# Mef2a Myocyte-specific enhancer factor 2A in Rattus norvegicus

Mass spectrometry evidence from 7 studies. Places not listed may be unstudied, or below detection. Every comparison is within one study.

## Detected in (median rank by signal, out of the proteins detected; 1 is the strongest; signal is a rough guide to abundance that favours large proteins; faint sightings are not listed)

• cerebellum molecular layer | no. 2900 of 5100 (1 study)
• primitive heart tube | no. 4200 of 7100 (1 study)
• hippocampus | no. 5200 of 8900 (2 studies, 4700 to 5700)

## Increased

• 1 day of differentiation vs undifferentiated myoblasts, in membrane-enriched fraction of rat L6 myoblast cell line differentiated into myotubes: 1.3× (n=3)

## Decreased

• Tbx18 transduction vs GFP transduction, in neonatal rat ventricular myocytes in culture: 1.5× (n=5)

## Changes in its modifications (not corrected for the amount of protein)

• S235 phosphorylation (Q2MJT0): thapsigargin vs untreated, in differentiated rat L6 myotubes: 1.7× lower (n=4)
• T108 phosphorylation (Q2MJT0): DNP vs untreated, in differentiated rat L6 myotubes: 1.9× higher (n=4)
• T108 phosphorylation (Q2MJT0): aripiprazole vs untreated, in differentiated rat L6 myotubes: 1.7× higher (n=4)